**FTN_0714 PKD/Chitinase domain-containing protein, Francisella tularensis**

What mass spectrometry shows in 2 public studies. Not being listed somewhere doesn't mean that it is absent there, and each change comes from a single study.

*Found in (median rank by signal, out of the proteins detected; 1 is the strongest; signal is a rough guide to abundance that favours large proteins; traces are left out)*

- cultured cells | #3 of 1300 (1 study)

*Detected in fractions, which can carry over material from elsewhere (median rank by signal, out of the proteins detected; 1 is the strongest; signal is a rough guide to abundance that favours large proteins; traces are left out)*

- cultured cells, membranes | #26 of 1100 (1 study)

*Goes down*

- membrane-enriched fraction of Francisella tularensis subsp. novicida U112 cultures; lpxD1 null mutant vs wild type, both at 18 °C: 6.6-fold (n=3)
- membrane-enriched fraction of Francisella tularensis subsp. novicida U112 cultures; lpxD1 null mutant vs wild type, both at 21 °C: 2.7-fold (n=3)
- membrane-enriched fraction of Francisella tularensis subsp. novicida U112 cultures; lpxD1 null mutant vs wild type, both at 25 °C: 2.4-fold (n=3)
- membrane-enriched fraction of Francisella tularensis subsp. novicida U112 cultures; lpxL null mutant vs wild type, both at 21 °C: 1.6-fold (n=3)